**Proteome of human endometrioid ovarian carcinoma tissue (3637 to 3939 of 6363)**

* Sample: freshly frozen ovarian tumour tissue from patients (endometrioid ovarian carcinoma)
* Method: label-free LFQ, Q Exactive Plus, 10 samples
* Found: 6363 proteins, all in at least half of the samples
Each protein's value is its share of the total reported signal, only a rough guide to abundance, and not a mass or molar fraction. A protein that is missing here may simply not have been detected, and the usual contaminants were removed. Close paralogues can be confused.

| rank | gene name | protein | amount (ppm) |
| --- | --- | --- | --- |
| 3637 | RAB29 | Ras-related protein Rab-7L1 | 12 |
| 3638 | LRATD2 | Protein LRATD2 | 12 |
| 3639 | NGLY1 | Peptide-N(4)-(N-acetyl-beta-glucosaminyl)asparagine amidase | 12 |
| 3640 | TIMM10 | Mitochondrial import inner membrane translocase subunit Tim10 | 12 |
| 3641 | PDCL3 | Phosducin-like protein 3 | 12 |
| 3642 | DIMT1 | Dimethyladenosine transferase | 12 |
| 3643 | CAP2 | Adenylyl cyclase-associated protein 2 | 12 |
| 3644 | SLC35E2B/SLC35E2A | Solute carrier family 35 member E2B | 12 |
| 3645 | HMOX1 | Heme oxygenase 1 | 12 |
| 3646 | DDX50 | ATP-dependent RNA helicase DDX50 | 12 |
| 3647 | ARPP19 | cAMP-regulated phosphoprotein 19 | 12 |
| 3648 | WIPI2 | WD repeat domain phosphoinositide-interacting protein 2 | 12 |
| 3649 | TSR1 | Pre-rRNA-processing protein TSR1 homolog | 12 |
| 3650 | TMTC3 | Protein O-mannosyl-transferase TMTC3 | 12 |
| 3651 | PRAF2 | PRA1 family protein 2 | 12 |
| 3652 | PIGO | GPI ethanolamine phosphate transferase 3, catalytic subunit | 12 |
| 3653 | IGHV1-2 | Immunoglobulin heavy variable 1-2 | 12 |
| 3654 | TERF2IP | Telomeric repeat-binding factor 2-interacting protein 1 | 12 |
| 3655 | SCAF4 | SR-related and CTD-associated factor 4 | 12 |
| 3656 | NECTIN2 | Nectin-2 | 12 |
| 3657 | OS9 | Protein OS-9 | 12 |
| 3658 | PDK3 | [Pyruvate dehydrogenase (acetyl-transferring)] kinase isozyme 3, mitochondrial | 12 |
| 3659 | EPX | Eosinophil peroxidase | 12 |
| 3660 | CMC1 | COX assembly mitochondrial protein homolog | 12 |
| 3661 | BCKDK | Branched-chain alpha-ketoacid dehydrogenase kinase | 12 |
| 3662 | TSPAN6 | Tetraspanin-6 | 12 |
| 3663 | SLC11A2 | Natural resistance-associated macrophage protein 2 | 12 |
| 3664 | UBE2E3 | Ubiquitin-conjugating enzyme E2 E3 | 12 |
| 3665 | CNOT7 | CCR4-NOT transcription complex subunit 7 | 12 |
| 3666 | MEST | Mesoderm-specific transcript homolog protein | 12 |
| 3667 | ST3GAL6 | Type 2 lactosamine alpha-2,3-sialyltransferase | 12 |
| 3668 | TMEM30A | Cell cycle control protein 50A | 12 |
| 3669 | EMG1 | Ribosomal RNA small subunit methyltransferase NEP1 | 12 |
| 3670 | LPCAT1 | Lysophosphatidylcholine acyltransferase 1 | 12 |
| 3671 | FOLR3 | Folate receptor gamma | 12 |
| 3672 | APOBEC3C | DNA dC->dU-editing enzyme APOBEC-3C | 12 |
| 3673 | GNE | Bifunctional UDP-N-acetylglucosamine 2-epimerase/N-acetylmannosamine kinase | 12 |
| 3674 | YY1 | Transcriptional repressor protein YY1 | 12 |
| 3675 | STXBP1 | Syntaxin-binding protein 1 | 12 |
| 3676 | RPL7L1 | Ribosomal protein uL30-like | 12 |
| 3677 | IGFBP4 | Insulin-like growth factor-binding protein 4 | 12 |
| 3678 | TIMMDC1 | Complex I assembly factor TIMMDC1, mitochondrial | 12 |
| 3679 | GTF3C2 | General transcription factor 3C polypeptide 2 | 12 |
| 3680 | PSMG2 | Proteasome assembly chaperone 2 | 12 |
| 3681 | SEC61G | Protein transport protein Sec61 subunit gamma | 12 |
| 3682 | RAB11FIP1 | Rab11 family-interacting protein 1 | 12 |
| 3683 | IPO11 | Importin-11 | 12 |
| 3684 | ARAF | Serine/threonine-protein kinase A-Raf | 12 |
| 3685 | NOSIP | Nitric oxide synthase-interacting protein | 12 |
| 3686 | P2RX4 | P2X purinoceptor 4 | 12 |
| 3687 | DLG3 | Disks large homolog 3 | 12 |
| 3688 | MMAA | Methylmalonic aciduria type A protein, mitochondrial | 12 |
| 3689 | MRPL3 | Large ribosomal subunit protein uL3m | 12 |
| 3690 | CDK4 | Cyclin-dependent kinase 4 | 12 |
| 3691 | TRIM22 | E3 ubiquitin-protein ligase TRIM22 | 12 |
| 3692 | RFC3 | Replication factor C subunit 3 | 12 |
| 3693 | MAN1A2 | Mannosyl-oligosaccharide 1,2-alpha-mannosidase IB | 12 |
| 3694 | NELFCD | Negative elongation factor C/D | 12 |
| 3695 | SP3 | Transcription factor Sp3 | 12 |
| 3696 | PDLIM2 | PDZ and LIM domain protein 2 | 12 |
| 3697 | EXOSC9 | Exosome complex component RRP45 | 12 |
| 3698 | COQ5 | 2-methoxy-6-polyprenyl-1,4-benzoquinol methylase, mitochondrial | 12 |
| 3699 | PCNT | Pericentrin | 12 |
| 3700 | PKN1 | Serine/threonine-protein kinase N1 | 12 |
| 3701 | ARHGEF16 | Rho guanine nucleotide exchange factor 16 | 12 |
| 3702 | SCIN | Scinderin | 12 |
| 3703 | TACO1 | Translational activator of cytochrome c oxidase 1 | 12 |
| 3704 | CRELD1 | Protein disulfide isomerase CRELD1 | 12 |
| 3705 | ATXN2 | Ataxin-2 | 12 |
| 3706 | RETREG3 | Reticulophagy regulator 3 | 12 |
| 3707 | RPP30 | Ribonuclease P protein subunit p30 | 12 |
| 3708 | CTBS | Di-N-acetylchitobiase | 12 |
| 3709 | PHKB | Phosphorylase b kinase regulatory subunit beta | 12 |
| 3710 | RBKS | Ribokinase | 11 |
| 3711 | DHX36 | ATP-dependent DNA/RNA helicase DHX36 | 11 |
| 3712 | DENND4C | DENN domain-containing protein 4C | 11 |
| 3713 | CCDC51 | Mitochondrial potassium channel | 11 |
| 3714 | TAOK3 | Serine/threonine-protein kinase TAO3 | 11 |
| 3715 | MAP4K4 | Mitogen-activated protein kinase kinase kinase kinase 4 | 11 |
| 3716 | C8orf82 | UPF0598 protein C8orf82 | 11 |
| 3717 | IPO8 | Importin-8 | 11 |
| 3718 | RHOC | Rho-related GTP-binding protein RhoC | 11 |
| 3719 | UBE2E1 | Ubiquitin-conjugating enzyme E2 E1 | 11 |
| 3720 | PARP10 | Protein mono-ADP-ribosyltransferase PARP10 | 11 |
| 3721 | PDZD11 | PDZ domain-containing protein 11 | 11 |
| 3722 | AGTRAP | Type-1 angiotensin II receptor-associated protein | 11 |
| 3723 | MMAB | Corrinoid adenosyltransferase MMAB | 11 |
| 3724 | PALMD | Palmdelphin | 11 |
| 3725 | HLA-DQB1 | HLA class II histocompatibility antigen, DQ beta 1 chain | 11 |
| 3726 | CHMP2A | Charged multivesicular body protein 2a | 11 |
| 3727 | CRYAB | Alpha-crystallin B chain | 11 |
| 3728 | RPAP3 | RNA polymerase II-associated protein 3 | 11 |
| 3729 | UPF2 | Regulator of nonsense transcripts 2 | 11 |
| 3730 | RSF1 | Remodeling and spacing factor 1 | 11 |
| 3731 | ELP2 | Elongator complex protein 2 | 11 |
| 3732 | PSTPIP2 | Proline-serine-threonine phosphatase-interacting protein 2 | 11 |
| 3733 | GIMAP1 | GTPase IMAP family member 1 | 11 |
| 3734 | NT5DC1 | 5'-nucleotidase domain-containing protein 1 | 11 |
| 3735 | NOP9 | Nucleolar protein 9 | 11 |
| 3736 | ITGA3 | Integrin alpha-3 | 11 |
| 3737 | PLCD1 | 1-phosphatidylinositol 4,5-bisphosphate phosphodiesterase delta-1 | 11 |
| 3738 | SCD5 | Stearoyl-CoA desaturase 5 | 11 |
| 3739 | SIL1 | Nucleotide exchange factor SIL1 | 11 |
| 3740 | RFC2 | Replication factor C subunit 2 | 11 |
| 3741 | CYBRD1 | Plasma membrane ascorbate-dependent reductase CYBRD1 | 11 |
| 3742 | SFRP4 | Secreted frizzled-related protein 4 | 11 |
| 3743 | DTNB | Dystrobrevin beta | 11 |
| 3744 | KCNAB2 | Voltage-gated potassium channel subunit beta-2 | 11 |
| 3745 | VCPIP1 | Deubiquitinating protein VCPIP1 | 11 |
| 3746 | FARP2 | FERM, ARHGEF and pleckstrin domain-containing protein 2 | 11 |
| 3747 | SLC7A5 | Large neutral amino acids transporter small subunit 1 | 11 |
| 3748 | ANK1 | Ankyrin-1 | 11 |
| 3749 | SRSF4 | Serine/arginine-rich splicing factor 4 | 11 |
| 3750 | SLC16A1 | Monocarboxylate transporter 1 | 11 |
| 3751 | CNOT3 | CCR4-NOT transcription complex subunit 3 | 11 |
| 3752 | NMES1 | Normal mucosa of esophagus-specific gene 1 protein | 11 |
| 3753 | VMP1 | Vacuole membrane protein 1 | 11 |
| 3754 | UBE2G1 | Ubiquitin-conjugating enzyme E2 G1 | 11 |
| 3755 | IGLV7-43/IGLV7-46 | Immunoglobulin lambda variable 7-43 | 11 |
| 3756 | OSBPL3 | Oxysterol-binding protein-related protein 3 | 11 |
| 3757 | NOP14 | Nucleolar protein 14 | 11 |
| 3758 | DPEP1 | Dipeptidase 1 | 11 |
| 3759 | HAX1 | HCLS1-associated protein X-1 | 11 |
| 3760 | DNAH11 | Dynein axonemal heavy chain 11 | 11 |
| 3761 | CCDC50 | Coiled-coil domain-containing protein 50 | 11 |
| 3762 | DOCK6 | Dedicator of cytokinesis protein 6 | 11 |
| 3763 | IGKV1-33/IGKV1D-33 | Immunoglobulin kappa variable 1-33 | 11 |
| 3764 | ESPN | Espin | 11 |
| 3765 | GOLT1B | Vesicle transport protein GOT1B | 11 |
| 3766 | COG8 | Conserved oligomeric Golgi complex subunit 8 | 11 |
| 3767 | RARRES2 | Retinoic acid receptor responder protein 2 | 11 |
| 3768 | CA12 | Carbonic anhydrase 12 | 11 |
| 3769 | CTCF | Transcriptional repressor CTCF | 11 |
| 3770 | MYO5C | Unconventional myosin-Vc | 11 |
| 3771 | SELENOO | Protein adenylyltransferase SelO, mitochondrial | 11 |
| 3772 | LMOD1 | Leiomodin-1 | 11 |
| 3773 | DHX38 | Pre-mRNA-splicing factor ATP-dependent RNA helicase PRP16 | 11 |
| 3774 | OSBPL1A | Oxysterol-binding protein-related protein 1 | 11 |
| 3775 | DPY19L1 | Protein C-mannosyl-transferase DPY19L1 | 11 |
| 3776 | GRK2 | Beta-adrenergic receptor kinase 1 | 11 |
| 3777 | AKAP8L | A-kinase anchor protein 8-like | 11 |
| 3778 | PDPR | Pyruvate dehydrogenase phosphatase regulatory subunit, mitochondrial | 11 |
| 3779 | CUX1 | Protein CASP | 11 |
| 3780 | STEAP4 | Metalloreductase STEAP4 | 11 |
| 3781 | HDAC6 | Protein deacetylase HDAC6 | 11 |
| 3782 | CRYZL1 | Quinone oxidoreductase-like protein 1 | 11 |
| 3783 | TRIO | Triple functional domain protein | 11 |
| 3784 | VRK1 | Serine/threonine-protein kinase VRK1 | 11 |
| 3785 | DVL2 | Segment polarity protein dishevelled homolog DVL-2 | 11 |
| 3786 | CAV2 | Caveolin-2 | 11 |
| 3787 | PPP1R9B | Neurabin-2 | 11 |
| 3788 | ATM | Serine-protein kinase ATM | 11 |
| 3789 | NACC1 | Nucleus accumbens-associated protein 1 | 11 |
| 3790 | NCF2 | Neutrophil cytosol factor 2 | 11 |
| 3791 | FNTB | Protein farnesyltransferase subunit beta | 11 |
| 3792 | THBS4 | Thrombospondin-4 | 11 |
| 3793 | PCYT2 | Ethanolamine-phosphate cytidylyltransferase | 11 |
| 3794 | AKAP8 | A-kinase anchor protein 8 | 11 |
| 3795 | ZPR1 | Zinc finger protein ZPR1 | 11 |
| 3796 | RFC4 | Replication factor C subunit 4 | 11 |
| 3797 | WDR26 | WD repeat-containing protein 26 | 11 |
| 3798 | CACHD1 | VWFA and cache domain-containing protein 1 | 11 |
| 3799 | ARMC1 | Armadillo repeat-containing protein 1 | 11 |
| 3800 | DCAKD | Dephospho-CoA kinase domain-containing protein | 11 |
| 3801 | CIT | Citron Rho-interacting kinase | 11 |
| 3802 | ALG8 | Dolichyl pyrophosphate Glc1Man9GlcNAc2 alpha-1,3-glucosyltransferase | 11 |
| 3803 | RNASE3 | Eosinophil cationic protein | 11 |
| 3804 | EML3 | Echinoderm microtubule-associated protein-like 3 | 11 |
| 3805 | REPS1 | RalBP1-associated Eps domain-containing protein 1 | 11 |
| 3806 | SETD7 | Histone-lysine N-methyltransferase SETD7 | 11 |
| 3807 | KDSR | 3-ketodihydrosphingosine reductase | 11 |
| 3808 | HSD17B8 | (3R)-3-hydroxyacyl-CoA dehydrogenase | 11 |
| 3809 | AGO3 | Protein argonaute-3 | 11 |
| 3810 | NOL6 | Nucleolar protein 6 | 11 |
| 3811 | FRMD8 | FERM domain-containing protein 8 | 11 |
| 3812 | NFU1 | NFU1 iron-sulfur cluster scaffold homolog, mitochondrial | 11 |
| 3813 | STX6 | Syntaxin-6 | 11 |
| 3814 | PISD | Phosphatidylserine decarboxylase proenzyme, mitochondrial | 11 |
| 3815 | MSH3 | DNA mismatch repair protein Msh3 | 11 |
| 3816 | DNTTIP2 | Deoxynucleotidyltransferase terminal-interacting protein 2 | 11 |
| 3817 | DCTN6 | Dynactin subunit 6 | 11 |
| 3818 | NECTIN4 | Nectin-4 | 11 |
| 3819 | PRUNE2 | Protein prune homolog 2 | 11 |
| 3820 | COMMD2 | COMM domain-containing protein 2 | 11 |
| 3821 | TBK1 | Serine/threonine-protein kinase TBK1 | 11 |
| 3822 | PRKCE | Protein kinase C epsilon type | 11 |
| 3823 | PPIL3 | Peptidyl-prolyl cis-trans isomerase-like 3 | 11 |
| 3824 | CHL1 | Neural cell adhesion molecule L1-like protein | 11 |
| 3825 | ENDOU | Uridylate-specific endoribonuclease | 11 |
| 3826 | LRRC57 | Leucine-rich repeat-containing protein 57 | 11 |
| 3827 | ATPAF2 | ATP synthase mitochondrial F1 complex assembly factor 2 | 11 |
| 3828 | TIMM29 | Mitochondrial import inner membrane translocase subunit Tim29 | 11 |
| 3829 | MYCBP2 | E3 ubiquitin-protein ligase MYCBP2 | 11 |
| 3830 | CUL7 | Cullin-7 | 11 |
| 3831 | RTF1 | RNA polymerase-associated protein RTF1 homolog | 11 |
| 3832 | HOOK3 | Protein Hook homolog 3 | 11 |
| 3833 | DOP1B | Protein DOP1B | 11 |
| 3834 | BET1 | BET1 homolog | 10 |
| 3835 | CMTR1 | Cap-specific mRNA (nucleoside-2'-O-)-methyltransferase 1 | 10 |
| 3836 | ANG | Angiogenin | 10 |
| 3837 | NPAS3 | Neuronal PAS domain-containing protein 3 | 10 |
| 3838 | F10 | Coagulation factor X | 10 |
| 3839 | MRPS16 | Small ribosomal subunit protein bS16m | 10 |
| 3840 | STRIP1 | Striatin-interacting protein 1 | 10 |
| 3841 | CDC23 | Cell division cycle protein 23 homolog | 10 |
| 3842 | MCRIP1 | Mapk-regulated corepressor-interacting protein 1 | 10 |
| 3843 | ZNRD2 | Protein ZNRD2 | 10 |
| 3844 | SH3BGRL2 | SH3 domain-binding glutamic acid-rich-like protein 2 | 10 |
| 3845 | PPP2R5E | Serine/threonine-protein phosphatase 2A 56 kDa regulatory subunit epsilon isoform | 10 |
| 3846 | NOTUM | Palmitoleoyl-protein carboxylesterase NOTUM | 10 |
| 3847 | GPR89A/GPR89B | Golgi pH regulator A | 10 |
| 3848 | CAMK2G | Calcium/calmodulin-dependent protein kinase type II subunit gamma | 10 |
| 3849 | DDX47 | Probable ATP-dependent RNA helicase DDX47 | 10 |
| 3850 | FNBP1 | Formin-binding protein 1 | 10 |
| 3851 | VPS52 | Vacuolar protein sorting-associated protein 52 homolog | 10 |
| 3852 | AAK1 | AP2-associated protein kinase 1 | 10 |
| 3853 | CYFIP2 | Cytoplasmic FMR1-interacting protein 2 | 10 |
| 3854 | CASP7 | Caspase-7 | 10 |
| 3855 | FMNL2 | Formin-like protein 2 | 10 |
| 3856 | SHC1 | SHC-transforming protein 1 | 10 |
| 3857 | COMMD8 | COMM domain-containing protein 8 | 10 |
| 3858 | RAB44 | Ras-related protein Rab-44 | 10 |
| 3859 | MRPL48 | Large ribosomal subunit protein mL48 | 10 |
| 3860 | DIAPH2 | Protein diaphanous homolog 2 | 10 |
| 3861 | GPRC5A | Retinoic acid-induced protein 3 | 10 |
| 3862 | FAT1 | Protocadherin Fat 1 | 10 |
| 3863 | USP8 | Ubiquitin carboxyl-terminal hydrolase 8 | 10 |
| 3864 | TOR1A | Torsin-1A | 10 |
| 3865 | ERBB2 | Receptor tyrosine-protein kinase erbB-2 | 10 |
| 3866 | NRM | Nurim | 10 |
| 3867 | ADH1B | All-trans-retinol dehydrogenase [NAD(+)] ADH1B | 10 |
| 3868 | NQO2 | Ribosyldihydronicotinamide dehydrogenase [quinone] | 10 |
| 3869 | ATP11A | Phospholipid-transporting ATPase IH | 10 |
| 3870 | ARHGAP8 | Rho GTPase-activating protein 8 | 10 |
| 3871 | EIF4EBP2 | Eukaryotic translation initiation factor 4E-binding protein 2 | 10 |
| 3872 | PRKCI | Protein kinase C iota type | 10 |
| 3873 | EXOSC2 | Exosome complex component RRP4 | 10 |
| 3874 | ARL6IP4 | ADP-ribosylation factor-like protein 6-interacting protein 4 | 10 |
| 3875 | MICALL1 | MICAL-like protein 1 | 10 |
| 3876 | GCHFR | GTP cyclohydrolase 1 feedback regulatory protein | 10 |
| 3877 | RABEP1 | Rab GTPase-binding effector protein 1 | 10 |
| 3878 | TMA16 | Translation machinery-associated protein 16 | 10 |
| 3879 | DOCK11 | Dedicator of cytokinesis protein 11 | 10 |
| 3880 | EXOSC7 | Exosome complex component RRP42 | 10 |
| 3881 | TTC22 | Tetratricopeptide repeat protein 22 | 10 |
| 3882 | GPCPD1 | Glycerophosphocholine phosphodiesterase GPCPD1 | 10 |
| 3883 | ALOX5AP | Arachidonate 5-lipoxygenase-activating protein | 10 |
| 3884 | SRPX2 | Sushi repeat-containing protein SRPX2 | 10 |
| 3885 | HINT3 | Adenosine 5'-monophosphoramidase HINT3 | 10 |
| 3886 | OGFOD1 | Prolyl 3-hydroxylase OGFOD1 | 10 |
| 3887 | MKI67 | Proliferation marker protein Ki-67 | 10 |
| 3888 | DNAJC1 | DnaJ homolog subfamily C member 1 | 9.9 |
| 3889 | CHMP5 | Charged multivesicular body protein 5 | 9.9 |
| 3890 | VPS39 | Vam6/Vps39-like protein | 9.9 |
| 3891 | IGHV2-26 | Immunoglobulin heavy variable 2-26 | 9.9 |
| 3892 | CFAP20 | Cilia- and flagella-associated protein 20 | 9.9 |
| 3893 | FAM83H | Protein FAM83H | 9.9 |
| 3894 | STX8 | Syntaxin-8 | 9.9 |
| 3895 | MLKL | Mixed lineage kinase domain-like protein | 9.9 |
| 3896 | PEX19 | Peroxisomal biogenesis factor 19 | 9.8 |
| 3897 | RAB31 | Ras-related protein Rab-31 | 9.8 |
| 3898 | AUH | Methylglutaconyl-CoA hydratase, mitochondrial | 9.8 |
| 3899 | MRPS23 | Small ribosomal subunit protein mS23 | 9.8 |
| 3900 | UNC93B1 | Protein unc-93 homolog B1 | 9.8 |
| 3901 | PRCC | Proline-rich protein PRCC | 9.8 |
| 3902 | SPARCL1 | SPARC-like protein 1 | 9.8 |
| 3903 | NUDT16L1 | Tudor-interacting repair regulator protein | 9.8 |
| 3904 | PC | Pyruvate carboxylase, mitochondrial | 9.8 |
| 3905 | FADD | FAS-associated death domain protein | 9.8 |
| 3906 | ARMC8 | Armadillo repeat-containing protein 8 | 9.8 |
| 3907 | TXNDC9 | Thioredoxin domain-containing protein 9 | 9.8 |
| 3908 | CFP | Properdin | 9.8 |
| 3909 | DIDO1 | Death-inducer obliterator 1 | 9.8 |
| 3910 | AOC1 | Diamine oxidase [copper-containing] | 9.8 |
| 3911 | MSRA | Mitochondrial peptide methionine sulfoxide reductase | 9.7 |
| 3912 | SUGP2 | SURP and G-patch domain-containing protein 2 | 9.7 |
| 3913 | SPEN | Msx2-interacting protein | 9.7 |
| 3914 | CCDC90B | Coiled-coil domain-containing protein 90B, mitochondrial | 9.7 |
| 3915 | DR1 | Protein Dr1 | 9.7 |
| 3916 | CPXM2 | Inactive carboxypeptidase-like protein X2 | 9.7 |
| 3917 | ITPRID2 | Protein ITPRID2 | 9.7 |
| 3918 | ARPIN | Arpin | 9.7 |
| 3919 | CHD3 | Chromodomain-helicase-DNA-binding protein 3 | 9.7 |
| 3920 | WDR55 | WD repeat-containing protein 55 | 9.6 |
| 3921 | ADAM17 | Disintegrin and metalloproteinase domain-containing protein 17 | 9.6 |
| 3922 | MYO1A | Unconventional myosin-Ia | 9.6 |
| 3923 | ROMO1 | Reactive oxygen species modulator 1 | 9.6 |
| 3924 | PWP1 | Periodic tryptophan protein 1 homolog | 9.6 |
| 3925 | RCOR1/RCOR3 | REST corepressor 1 | 9.6 |
| 3926 | CLN5 | Bis(monoacylglycero)phosphate synthase CLN5 | 9.6 |
| 3927 | PDE6D | Retinal rod rhodopsin-sensitive cGMP 3',5'-cyclic phosphodiesterase subunit delta | 9.6 |
| 3928 | KIFBP | KIF-binding protein | 9.6 |
| 3929 | CLYBL | Citramalyl-CoA lyase, mitochondrial | 9.6 |
| 3930 | MAP2K4 | Dual specificity mitogen-activated protein kinase kinase 4 | 9.6 |
| 3931 | BYSL | Bystin | 9.6 |
| 3932 | COLEC11 | Collectin-11 | 9.6 |
| 3933 | GPKOW | G-patch domain and KOW motifs-containing protein | 9.6 |
| 3934 | MAPKAPK2 | MAP kinase-activated protein kinase 2 | 9.6 |
| 3935 | MYD88 | Myeloid differentiation primary response protein MyD88 | 9.6 |
| 3936 | ACSM3 | Acyl-coenzyme A synthetase ACSM3, mitochondrial | 9.6 |
| 3937 | MRPL28 | Large ribosomal subunit protein bL28m | 9.5 |
| 3938 | STAU2 | Double-stranded RNA-binding protein Staufen homolog 2 | 9.5 |
| 3939 | MPV17 | Mitochondrial inner membrane protein Mpv17 | 9.5 |